**Apoptosis inhibitor 5 (api5) in Danio rerio**

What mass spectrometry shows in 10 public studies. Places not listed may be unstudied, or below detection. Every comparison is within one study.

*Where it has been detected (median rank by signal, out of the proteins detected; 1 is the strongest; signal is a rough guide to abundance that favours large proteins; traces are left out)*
* PAC2 cells: no. 670 of 6400 (1 study)
* gastrointestinal tract: no. 570 of 1700 (1 study)
* atrium: no. 1200 of 5300 (1 study)
* ventricle: no. 1200 of 5000 (1 study)
* testis: no. 590 of 1100 (1 study)
* liver: no. 1300 of 5200 (1 study)
* endothelial cells: no. 820 of 2000 (1 study)
* larval trunk: no. 1600 of 5700 (1 study)
* embryo: no. 1400 of 2700 (2 studies, 590 to 2200)
* sperm: no. 2300 of 4700 (1 study)